GLYMA_15G108400 (Lactoylglutathione lyase) in Glycine max

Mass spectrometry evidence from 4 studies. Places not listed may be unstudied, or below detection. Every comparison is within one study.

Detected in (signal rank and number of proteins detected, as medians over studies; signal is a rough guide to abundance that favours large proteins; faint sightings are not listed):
- tofu  #120 of 1300 (1 study)
- leaf  #520 of 4500 (2 studies, 360 to 680)
- root  #940 of 5500 (1 study)